## GM3 18:2;O2/24:1

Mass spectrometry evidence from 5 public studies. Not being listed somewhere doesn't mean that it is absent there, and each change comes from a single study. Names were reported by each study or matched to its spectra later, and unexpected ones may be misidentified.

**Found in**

blood plasma (Mus musculus) [2 studies]
blood plasma (Canis lupus familiaris) [1 study]
HT-1080 cells (Homo sapiens) [1 study]
heart ventricle (Mus musculus) [1 study]

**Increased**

dnPI3K transgene (homozygous) vs non-transgenic, females — atria of approximately 20-week-old female FVB/N mice — 2.6-fold (n=10)
dnPI3K transgene (heterozygous) vs non-transgenic, females — atria of approximately 20-week-old female FVB/N mice — 2.8-fold (n=10)
dnPI3K transgene (homozygous) vs non-transgenic, males — atria of approximately 20-week-old male FVB/N mice — 4-fold (n=7)
dnPI3K transgene (heterozygous) vs non-transgenic, males — atria of approximately 20-week-old male FVB/N mice — 3.7-fold (n=10)
dilated cardiomyopathy vs non-transgenic, both on standard chow — ventricles of 26-week-old male mice — 2.1-fold (n=7)
dnPI3K transgene (homozygous) vs non-transgenic, females — ventricles of approximately 20-week-old female FVB/N mice — 3-fold (n=11)
dnPI3K transgene (heterozygous) vs non-transgenic, females — ventricles of approximately 20-week-old female FVB/N mice — 2-fold (n=10)

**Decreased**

streptozotocin-induced diabetes (16 weeks) vs non-diabetic vehicle — blood plasma of adult male FVB/NJ mice — 2.4-fold (n=6)